Title: AP-1 complex subunit mu-2 (AP1M2), Arabidopsis thaliana [O22715]

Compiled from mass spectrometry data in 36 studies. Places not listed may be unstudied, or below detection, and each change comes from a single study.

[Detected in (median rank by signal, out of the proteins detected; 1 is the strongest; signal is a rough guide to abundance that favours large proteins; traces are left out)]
  root; #1100 of 6600 (5 studies, 1000 to 2000)
  cell suspension culture; #960 of 4800 (1 study)
  leaf epidermis; #1300 of 3700 (1 study)
  seed; #2000 of 7800 (1 study)
  cultured cells; #1700 of 5100 (2 studies, 1200 to 2300)
  leaf epidermis (Arabidopsis thaliana with Fusarium graminearum); #1600 of 3600 (1 study)
  shoot; #1700 of 4400 (5 studies, 1400 to 3700)
  seedling; #2100 of 4500 (12 studies, middle half 1700 to 2800)
  whole plant; #2100 of 4600 (5 studies, 1900 to 7200)
  leaf; #2100 of 3700 (2 studies, 1600 to 2700)
  rosette; #2500 of 4600 (2 studies, 2400 to 2600)

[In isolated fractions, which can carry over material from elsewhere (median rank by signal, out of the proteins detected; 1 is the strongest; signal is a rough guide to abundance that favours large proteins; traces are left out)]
  cultured cells, clathrin-coated vesicles; #9 of 3400 (1 study)
  cell suspension culture, soluble fraction; #1100 of 6000 (1 study)
  seed, polysomes; #1200 of 6400 (1 study)

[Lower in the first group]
  leaves of 5-week-old Arabidopsis thaliana Col-0 plants; 8 h high light vs normal light: 2.7-fold (n=4)

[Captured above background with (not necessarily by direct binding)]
  anti-GFP pull-downs from leaves of adult Arabidopsis thaliana plants inoculated with Pseudomonas syringae pv. tomato DC3000 (HopZ1a); YFP-RH3 pull-down vs untransformed control, Pst DC3000 (HopZ1a) inoculated: 3.1-fold (n=3)
  anti-GFP pull-downs from three-week-old Arabidopsis thaliana plants; SWP73A-YFP pull-down vs YFP-only control: 2.1-fold (n=6)

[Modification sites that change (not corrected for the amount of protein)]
  K232 ubiquitination (K-ε-GG) (O22715): 10-day-old Arabidopsis thaliana seedlings; dexamethasone (10 µM, 6 h, VND7 induction) vs mock, in VND7-VP16-GR line: quantified only in VND7 DEX (n=4)